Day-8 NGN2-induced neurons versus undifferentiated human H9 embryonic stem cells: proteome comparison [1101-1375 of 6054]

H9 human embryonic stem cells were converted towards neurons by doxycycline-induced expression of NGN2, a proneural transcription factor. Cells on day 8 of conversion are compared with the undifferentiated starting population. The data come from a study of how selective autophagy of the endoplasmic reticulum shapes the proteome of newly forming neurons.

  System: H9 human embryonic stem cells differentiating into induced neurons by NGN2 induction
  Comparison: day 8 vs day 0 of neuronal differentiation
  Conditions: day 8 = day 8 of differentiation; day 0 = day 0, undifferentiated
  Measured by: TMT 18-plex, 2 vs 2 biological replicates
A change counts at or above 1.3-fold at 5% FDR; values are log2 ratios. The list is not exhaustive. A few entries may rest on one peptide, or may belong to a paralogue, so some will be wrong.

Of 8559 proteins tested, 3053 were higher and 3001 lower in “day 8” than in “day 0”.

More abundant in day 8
  NUDT19 Acyl-coenzyme A diphosphatase NUDT19 — +2.1, 2/2 agree
  LOXL1 Lysyl oxidase homolog 1 — +2.1, 2/2 agree
  MSRA Mitochondrial peptide methionine sulfoxide reductase — +2.1, 2/2 agree
  CASZ1 Zinc finger protein castor homolog 1 — +2.1, 2/2 agree
  COL6A3 Collagen alpha-3(VI) chain — +2.1, 2/2 agree
  CBR4 3-oxoacyl-[acyl-carrier-protein] reductase — +2.1, 2/2 agree
  PGAM2 Phosphoglycerate mutase 2 — +2.1, 2/2 agree
  ANKRD13B Ankyrin repeat domain-containing protein 13B — +2.1, 2/2 agree
  SH3BGRL3 SH3 domain-binding glutamic acid-rich-like protein 3 — +2.0, 2/2 agree
  LDB1 LIM domain-binding protein 1 — +2.0, 2/2 agree
  ITPRID2 Protein ITPRID2 — +2.0, 2/2 agree
  MSI1 RNA-binding protein Musashi homolog 1 — +2.0, 2/2 agree
  PLCD1 1-phosphatidylinositol 4,5-bisphosphate phosphodiesterase delta-1 — +2.0, 2/2 agree
  SCAMP5 Secretory carrier-associated membrane protein 5 — +2.0, 2/2 agree
  ECM1 Extracellular matrix protein 1 — +2.0, 2/2 agree
  AMPH Amphiphysin — +2.0, 2/2 agree
  NUDT18 8-oxo-dGDP phosphatase NUDT18 — +2.0, 2/2 agree
  PC Pyruvate carboxylase, mitochondrial — +2.0, 2/2 agree
  SCG3 Secretogranin-3 — +2.0, 2/2 agree
  DLC1 Rho GTPase-activating protein 7 — +2.0, 2/2 agree
  RBL2 Retinoblastoma-like protein 2 — +2.0, 2/2 agree
  NEO1 Neogenin — +2.0, 2/2 agree
  MTPN Myotrophin — +2.0, 2/2 agree
  CDH7 Cadherin-7 — +2.0, 2/2 agree
  NDUFS5 NADH dehydrogenase [ubiquinone] iron-sulfur protein 5 — +2.0, 2/2 agree
  FYN Tyrosine-protein kinase Fyn — +2.0, 2/2 agree
  LYSMD1 LysM and putative peptidoglycan-binding domain-containing protein 1 — +2.0, 2/2 agree
  MFAP4 Microfibril-associated glycoprotein 4 — +2.0, 2/2 agree
  CROT Peroxisomal carnitine O-octanoyltransferase — +2.0, 2/2 agree
  LPGAT1 Acyl-CoA:lysophosphatidylglycerol acyltransferase 1 — +2.0, 2/2 agree
  SRR Serine racemase — +2.0, 2/2 agree
  YOD1 Ubiquitin thioesterase OTU1 — +2.0, 2/2 agree
  GKAP1 G kinase-anchoring protein 1 — +2.0, 2/2 agree
  SCARB2 Lysosome membrane protein 2 — +2.0, 2/2 agree
  ANKH Mineralization regulator ANKH — +2.0, 2/2 agree
  ACHE Acetylcholinesterase — +2.0, 2/2 agree
  MACROH2A2 Core histone macro-H2A.2 — +2.0, 2/2 agree
  NUTF2 Nuclear transport factor 2 — +2.0, 2/2 agree
  CCP110 Centriolar coiled-coil protein of 110 kDa — +2.0, 2/2 agree
  ATP2A1 Sarcoplasmic/endoplasmic reticulum calcium ATPase 1 — +2.0, 2/2 agree
  DCXR L-xylulose reductase — +2.0, 2/2 agree
  AADAT Kynurenine/alpha-aminoadipate aminotransferase, mitochondrial — +2.0, 2/2 agree
  MAST1 Microtubule-associated serine/threonine-protein kinase 1 — +2.0, 2/2 agree
  PPM1L Protein phosphatase 1L — +2.0, 2/2 agree
  AGPAT4 1-acyl-sn-glycerol-3-phosphate acyltransferase delta — +2.0, 2/2 agree
  SIPA1L3 Signal-induced proliferation-associated 1-like protein 3 — +2.0, 2/2 agree
  MYO5A Unconventional myosin-Va — +2.0, 2/2 agree
  ACP2 Lysosomal acid phosphatase — +2.0, 2/2 agree
  AGA N(4)-(beta-N-acetylglucosaminyl)-L-asparaginase — +2.0, 2/2 agree
  HES6 Transcription cofactor HES-6 — +2.0, 2/2 agree
  ZNF362 Zinc finger protein 362 — +2.0, 2/2 agree
  CPQ Carboxypeptidase Q — +2.0, 2/2 agree
  RAB3A Ras-related protein Rab-3A — +2.0, 2/2 agree
  NADK2 NAD kinase 2, mitochondrial — +2.0, 2/2 agree
  NEFH Neurofilament heavy polypeptide — +1.9, 2/2 agree
  DOCK3 Dedicator of cytokinesis protein 3 — +1.9, 2/2 agree
  SOS2 Son of sevenless homolog 2 — +1.9, 2/2 agree
  PDXP Chronophin — +1.9, 2/2 agree
  SLC25A52 Mitochondrial nicotinamide adenine dinucleotide transporter SLC25A52 — +1.9, 2/2 agree
  AMOT Angiomotin — +1.9, 2/2 agree
  ABCA5 Cholesterol transporter ABCA5 — +1.9, 2/2 agree
  EPHB3 Ephrin type-B receptor 3 — +1.9, 2/2 agree
  LYRM9 LYR motif-containing protein 9 — +1.9, 2/2 agree
  ABHD2 Monoacylglycerol lipase ABHD2 — +1.9, 2/2 agree
  RFX2 DNA-binding protein RFX2 — +1.9, 2/2 agree
  VPS26B Vacuolar protein sorting-associated protein 26B — +1.9, 2/2 agree
  FGD3 FYVE, RhoGEF and PH domain-containing protein 3 — +1.9, 2/2 agree
  PCYOX1L Prenylcysteine oxidase 1-like — +1.9, 2/2 agree
  CYB5R1 NADH-cytochrome b5 reductase 1 — +1.9, 2/2 agree
  STXBP1 Syntaxin-binding protein 1 — +1.9, 2/2 agree
  CST3 Cystatin-C — +1.9, 2/2 agree
  HECTD4 Isoform of Q9Y4D8, Probable E3 ubiquitin-protein ligase HECTD4 — +1.9, 2/2 agree
  LANCL1 Glutathione S-transferase LANCL1 — +1.9, 2/2 agree
  KATNAL1 Katanin p60 ATPase-containing subunit A-like 1 — +1.9, 2/2 agree
  TMEFF1 Tomoregulin-1 — +1.9, 2/2 agree
  PACC1 Proton-activated chloride channel — +1.9, 2/2 agree
  CHST8 Carbohydrate sulfotransferase 8 — +1.9, 2/2 agree
  CACNA2D1 Voltage-dependent calcium channel subunit alpha-2/delta-1 — +1.9, 2/2 agree
  ZHX1 Zinc fingers and homeoboxes protein 1 — +1.9, 2/2 agree
  TTC7B Tetratricopeptide repeat protein 7B — +1.9, 2/2 agree
  MBD2 Methyl-CpG-binding domain protein 2 — +1.9, 2/2 agree
  MSI2 Isoform of Q96DH6, RNA-binding protein Musashi homolog 2 — +1.9, 2/2 agree
  NRCAM Neuronal cell adhesion molecule — +1.9, 2/2 agree
  THSD7A Thrombospondin type-1 domain-containing protein 7A — +1.9, 2/2 agree
  BBS2 BBSome complex member BBS2 — +1.9, 2/2 agree
  LRCH1 Leucine-rich repeat and calponin homology domain-containing protein 1 — +1.9, 2/2 agree
  GALNT16 Polypeptide N-acetylgalactosaminyltransferase 16 — +1.9, 2/2 agree
  YAF2 YY1-associated factor 2 — +1.9, 2/2 agree
  NEK7 Serine/threonine-protein kinase Nek7 — +1.9, 2/2 agree
  RFTN1 Raftlin — +1.9, 2/2 agree
  CTBS Di-N-acetylchitobiase — +1.9, 2/2 agree
  GSDME Gasdermin-E — +1.9, 2/2 agree
  NAXD ATP-dependent (S)-NAD(P)H-hydrate dehydratase — +1.9, 2/2 agree
  CIRBP Cold-inducible RNA-binding protein — +1.9, 2/2 agree
  DOCK8 Dedicator of cytokinesis protein 8 — +1.9, 2/2 agree
  STX12 Syntaxin-12 — +1.9, 2/2 agree
  RAB36 Ras-related protein Rab-36 — +1.9, 2/2 agree
  PYROXD2 Pyridine nucleotide-disulfide oxidoreductase domain-containing protein 2 — +1.9, 2/2 agree
  POTEI POTE ankyrin domain family member I — +1.9, 2/2 agree
  UNC5C Netrin receptor UNC5C — +1.9, 2/2 agree
  NECAB1 N-terminal EF-hand calcium-binding protein 1 — +1.9, 2/2 agree
  PLA2G6 85/88 kDa calcium-independent phospholipase A2 — +1.9, 2/2 agree
  CDH6 Cadherin-6 — +1.9, 2/2 agree
  FHIT Bis(5'-adenosyl)-triphosphatase — +1.9, 2/2 agree
  DAPK1 Death-associated protein kinase 1 — +1.9, 2/2 agree
  PDE8A High affinity cAMP-specific and IBMX-insensitive 3',5'-cyclic phosphodiesterase 8A — +1.9, 2/2 agree
  FBXL7 F-box/LRR-repeat protein 7 — +1.8, 2/2 agree
  JAKMIP2 Janus kinase and microtubule-interacting protein 2 — +1.8, 2/2 agree
  FAS Tumor necrosis factor receptor superfamily member 6 — +1.8, 2/2 agree
  AKR1C3 Aldo-keto reductase family 1 member C3 — +1.8, 2/2 agree
  RILPL1 RILP-like protein 1 — +1.8, 2/2 agree
  VTI1A Vesicle transport through interaction with t-SNAREs homolog 1A — +1.8, 2/2 agree
  NPTX2 Neuronal pentraxin-2 — +1.8, 2/2 agree
  TBC1D20 TBC1 domain family member 20 — +1.8, 2/2 agree
  OXR1 Oxidation resistance protein 1 — +1.8, 2/2 agree
  BEND5 BEN domain-containing protein 5 — +1.8, 2/2 agree
  TTC28 Tetratricopeptide repeat protein 28 — +1.8, 2/2 agree
  ALDH6A1 Methylmalonate-semialdehyde/malonate-semialdehyde dehydrogenase [acylating], mitochondrial — +1.8, 2/2 agree
  RABL2B Rab-like protein 2B — +1.8, 2/2 agree
  MICALL2 MICAL-like protein 2 — +1.8, 2/2 agree
  CPS1 Carbamoyl-phosphate synthase [ammonia], mitochondrial — +1.8, 2/2 agree
  CLGN Calmegin — +1.8, 2/2 agree
  NCS1 Neuronal calcium sensor 1 — +1.8, 2/2 agree
  MBOAT2 Membrane-bound glycerophospholipid O-acyltransferase 2 — +1.8, 2/2 agree
  NLGN2 Neuroligin-2 — +1.8, 2/2 agree
  MRTFB Myocardin-related transcription factor B — +1.8, 2/2 agree
  LZTS1 Leucine zipper putative tumor suppressor 1 — +1.8, 2/2 agree
  DPP7 Dipeptidyl peptidase 2 — +1.8, 2/2 agree
  PSD3 PH and SEC7 domain-containing protein 3 — +1.8, 2/2 agree
  PRXL2A Peroxiredoxin-like 2A — +1.8, 2/2 agree
  TIGD1 Tigger transposable element-derived protein 1 — +1.8, 2/2 agree
  FAM171A2 Protein FAM171A2 — +1.8, 2/2 agree
  KLHL23 Kelch-like protein 23 — +1.8, 2/2 agree
  INPP4B Inositol polyphosphate 4-phosphatase type II — +1.8, 2/2 agree
  ALDH1L2 Mitochondrial 10-formyltetrahydrofolate dehydrogenase — +1.8, 2/2 agree
  CLTB Clathrin light chain B — +1.8, 2/2 agree
  SCAPER S phase cyclin A-associated protein in the endoplasmic reticulum — +1.8, 2/2 agree

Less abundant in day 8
  RIGI Antiviral innate immune response receptor RIG-I — -1.8, 2/2 agree
  RGL3 Ral guanine nucleotide dissociation stimulator-like 3 — -1.8, 2/2 agree
  KANK1 KN motif and ankyrin repeat domain-containing protein 1 — -1.8, 2/2 agree
  TRUB2 Pseudouridylate synthase TRUB2, mitochondrial — -1.8, 2/2 agree
  PAK1IP1 p21-activated protein kinase-interacting protein 1 — -1.8, 2/2 agree
  CAV1 Caveolin-1 — -1.8, 2/2 agree
  ZNF845 Zinc finger protein 845 — -1.8, 2/2 agree
  PNP Purine nucleoside phosphorylase — -1.8, 2/2 agree
  PRODH Proline dehydrogenase 1, mitochondrial — -1.8, 2/2 agree
  NAF1 H/ACA ribonucleoprotein complex non-core subunit NAF1 — -1.8, 2/2 agree
  RPUSD3 Mitochondrial mRNA pseudouridine synthase RPUSD3 — -1.8, 2/2 agree
  PTPN6 Tyrosine-protein phosphatase non-receptor type 6 — -1.8, 2/2 agree
  EEF1D Elongation factor 1-delta — -1.8, 2/2 agree
  PRKAR1B cAMP-dependent protein kinase type I-beta regulatory subunit — -1.8, 2/2 agree
  DLGAP5 Disks large-associated protein 5 — -1.8, 2/2 agree
  TYSND1 Peroxisomal leader peptide-processing protease — -1.8, 2/2 agree
  TIMM13 Mitochondrial import inner membrane translocase subunit Tim13 — -1.8, 2/2 agree
  ERICH1 Glutamate-rich protein 1 — -1.8, 2/2 agree
  JMJD1C Probable JmjC domain-containing histone demethylation protein 2C — -1.8, 2/2 agree
  DNA2 DNA replication ATP-dependent helicase/nuclease DNA2 — -1.8, 2/2 agree
  KIT Mast/stem cell growth factor receptor Kit — -1.8, 2/2 agree
  FLNA Filamin-A — -1.8, 2/2 agree
  UTP6 U3 small nucleolar RNA-associated protein 6 homolog — -1.8, 2/2 agree
  CENPH Centromere protein H — -1.8, 2/2 agree
  AATF Protein AATF — -1.8, 2/2 agree
  PKN3 Serine/threonine-protein kinase N3 — -1.8, 2/2 agree
  PNISR Arginine/serine-rich protein PNISR — -1.8, 2/2 agree
  PUS1 Pseudouridylate synthase 1 homolog — -1.8, 2/2 agree
  RFC1 Replication factor C subunit 1 — -1.8, 2/2 agree
  MAP4K3 Mitogen-activated protein kinase kinase kinase kinase 3 — -1.8, 2/2 agree
  HSPB8 Heat shock protein beta-8 — -1.8, 2/2 agree
  IFI30 Gamma-interferon-inducible lysosomal thiol reductase — -1.8, 2/2 agree
  PAPSS2 Bifunctional 3'-phosphoadenosine 5'-phosphosulfate synthase 2 — -1.8, 2/2 agree
  ZBTB3 Zinc finger and BTB domain-containing protein 3 — -1.8, 2/2 agree
  BCAR3 Breast cancer anti-estrogen resistance protein 3 — -1.8, 2/2 agree
  DEK Protein DEK — -1.8, 2/2 agree
  WDR74 WD repeat-containing protein 74 — -1.8, 2/2 agree
  MORF4L1 Mortality factor 4-like protein 1 — -1.8, 2/2 agree
  SYNJ2 Synaptojanin-2 — -1.8, 2/2 agree
  TMEM163 Transmembrane protein 163 — -1.8, 2/2 agree
  SH2D4A SH2 domain-containing protein 4A — -1.8, 2/2 agree
  REXO2 Oligoribonuclease, mitochondrial — -1.8, 2/2 agree
  FREM2 FRAS1-related extracellular matrix protein 2 — -1.8, 2/2 agree
  P3H2 Prolyl 3-hydroxylase 2 — -1.8, 2/2 agree
  CC2D1A Coiled-coil and C2 domain-containing protein 1A — -1.8, 2/2 agree
  CENPF Centromere protein F — -1.8, 2/2 agree
  VSNL1 Visinin-like protein 1 — -1.8, 2/2 agree
  B3GALT1 Beta-1,3-galactosyltransferase 1 — -1.8, 2/2 agree
  TRIP10 Cdc42-interacting protein 4 — -1.8, 2/2 agree
  EMG1 Ribosomal RNA small subunit methyltransferase NEP1 — -1.8, 2/2 agree
  DDX28 Probable ATP-dependent RNA helicase DDX28 — -1.8, 2/2 agree
  XYLT2 Xylosyltransferase 2 — -1.8, 2/2 agree
  TES Testin — -1.8, 2/2 agree
  UTP14A U3 small nucleolar RNA-associated protein 14 homolog A — -1.8, 2/2 agree
  SLTM SAFB-like transcription modulator — -1.8, 2/2 agree
  KIF11 Kinesin-like protein KIF11 — -1.8, 2/2 agree
  ITM2A Integral membrane protein 2A — -1.8, 2/2 agree
  MGAT5B Alpha-1,6-mannosylglycoprotein 6-beta-N-acetylglucosaminyltransferase B — -1.8, 2/2 agree
  PNPLA2 Patatin-like phospholipase domain-containing protein 2 — -1.8, 2/2 agree
  POLR1A DNA-directed RNA polymerase I subunit RPA1 — -1.8, 2/2 agree
  NDC1 Nucleoporin NDC1 — -1.8, 2/2 agree
  FGF13 Fibroblast growth factor 13 — -1.8, 2/2 agree
  APLP2 Amyloid beta precursor like protein 2 — -1.8, 2/2 agree
  TCEAL2 Transcription elongation factor A protein-like 2 — -1.8, 2/2 agree
  PALM3 Paralemmin-3 — -1.8, 2/2 agree
  PRPF38B Pre-mRNA-splicing factor 38B — -1.8, 2/2 agree
  PLBD1 Phospholipase B-like 1 — -1.8, 2/2 agree
  CDCA2 Cell division cycle-associated protein 2 — -1.7, 2/2 agree
  MYSM1 Deubiquitinase MYSM1 — -1.7, 2/2 agree
  PES1 Pescadillo homolog — -1.7, 2/2 agree
  MMP16 Matrix metalloproteinase-16 — -1.7, 2/2 agree
  CLUH Clustered mitochondria protein homolog — -1.7, 2/2 agree
  IQGAP1 Ras GTPase-activating-like protein IQGAP1 — -1.7, 2/2 agree
  RBM41 RNA-binding protein 41 — -1.7, 2/2 agree
  FABP7 Fatty acid-binding protein, brain — -1.7, 2/2 agree
  WDR36 WD repeat-containing protein 36 — -1.7, 2/2 agree
  USP37 Ubiquitin carboxyl-terminal hydrolase 37 — -1.7, 2/2 agree
  ITPK1 Inositol-tetrakisphosphate 1-kinase — -1.7, 2/2 agree
  PDP2 [Pyruvate dehydrogenase [acetyl-transferring]]-phosphatase 2, mitochondrial — -1.7, 2/2 agree
  PLS1 Plastin-1 — -1.7, 2/2 agree
  UTP3 Something about silencing protein 10 — -1.7, 2/2 agree
  IRF2BPL Probable E3 ubiquitin-protein ligase IRF2BPL — -1.7, 2/2 agree
  P3H3 Prolyl 3-hydroxylase 3 — -1.7, 2/2 agree
  MACIR Macrophage immunometabolism regulator — -1.7, 2/2 agree
  RECQL5 ATP-dependent DNA helicase Q5 — -1.7, 2/2 agree
  ZNF622 Cytoplasmic 60S subunit biogenesis factor ZNF622 — -1.7, 2/2 agree
  SQSTM1 Sequestosome-1 — -1.7, 2/2 agree
  DMD Dystrophin — -1.7, 2/2 agree
  TTC27 Tetratricopeptide repeat protein 27 — -1.7, 2/2 agree
  NGDN Neuroguidin — -1.7, 2/2 agree
  VAT1L Synaptic vesicle membrane protein VAT-1 homolog-like — -1.7, 2/2 agree
  PDIA5 Protein disulfide-isomerase A5 — -1.7, 2/2 agree
  RCL1 RNA 3'-terminal phosphate cyclase-like protein — -1.7, 2/2 agree
  RESF1 Retroelement silencing factor 1 — -1.7, 2/2 agree
  RPF2 Ribosome production factor 2 homolog — -1.7, 2/2 agree
  SAPCD2 Suppressor APC domain-containing protein 2 — -1.7, 2/2 agree
  G2E3 G2/M phase-specific E3 ubiquitin-protein ligase — -1.7, 2/2 agree
  OPLAH 5-oxoprolinase — -1.7, 2/2 agree
  PSAT1 Phosphoserine aminotransferase — -1.7, 2/2 agree
  ZNF706 Zinc finger protein 706 — -1.7, 2/2 agree
  CLK4 Dual specificity protein kinase CLK4 — -1.7, 2/2 agree
  HK2 Hexokinase-2 — -1.7, 2/2 agree
  SPAG5 Sperm-associated antigen 5 — -1.7, 2/2 agree
  OAT Ornithine aminotransferase, mitochondrial — -1.7, 2/2 agree
  RPL38 Large ribosomal subunit protein eL38 — -1.7, 2/2 agree
  BRIX1 Ribosome biogenesis protein BRX1 homolog — -1.7, 2/2 agree
  MELK Maternal embryonic leucine zipper kinase — -1.7, 2/2 agree
  JAK1 Tyrosine-protein kinase JAK1 — -1.7, 2/2 agree
  SPATS2L SPATS2-like protein — -1.7, 2/2 agree
  ZC3H15 Zinc finger CCCH domain-containing protein 15 — -1.7, 2/2 agree
  DZIP3 E3 ubiquitin-protein ligase DZIP3 — -1.7, 2/2 agree
  MYH14 Myosin-14 — -1.7, 2/2 agree
  ZNF281 Zinc finger protein 281 — -1.7, 2/2 agree
  NMI N-myc-interactor — -1.7, 2/2 agree
  DAXX Death domain-associated protein 6 — -1.7, 2/2 agree
  RRS1 Ribosome biogenesis regulatory protein homolog — -1.7, 2/2 agree
  CEP55 Centrosomal protein of 55 kDa — -1.7, 2/2 agree
  TRIT1 tRNA dimethylallyltransferase — -1.7, 2/2 agree
  NOP16 Nucleolar protein 16 — -1.7, 2/2 agree
  ZHX2 Zinc fingers and homeoboxes protein 2 — -1.7, 2/2 agree
  DIAPH1 Protein diaphanous homolog 1 — -1.7, 2/2 agree
  CEP70 Centrosomal protein of 70 kDa — -1.7, 2/2 agree
  MFSD3 Major facilitator superfamily domain-containing protein 3 — -1.7, 2/2 agree
  EMB Embigin — -1.7, 2/2 agree
  SKA1 SKA complex subunit 1 — -1.7, 2/2 agree
  ZCCHC9 Zinc finger CCHC domain-containing protein 9 — -1.7, 2/2 agree
  KIAA1217 Sickle tail protein homolog — -1.7, 2/2 agree
  COBL Protein cordon-bleu — -1.7, 2/2 agree
  EBNA1BP2 Probable rRNA-processing protein EBP2 — -1.7, 2/2 agree
  NOB1 RNA-binding protein NOB1 — -1.7, 2/2 agree
  KIF20A Kinesin-like protein KIF20A — -1.7, 2/2 agree
  NUFIP1 FMR1-interacting protein NUFIP1 — -1.7, 2/2 agree
  DDX54 ATP-dependent RNA helicase DDX54 — -1.7, 2/2 agree
  NME4 Nucleoside diphosphate kinase, mitochondrial — -1.7, 2/2 agree
  CHMP2B Charged multivesicular body protein 2b — -1.7, 2/2 agree
  SRXN1 Sulfiredoxin-1 — -1.7, 2/2 agree
  DHDDS Dehydrodolichyl diphosphate synthase complex subunit DHDDS — -1.7, 2/2 agree
  TYRO3 Tyrosine-protein kinase receptor TYRO3 — -1.7, 2/2 agree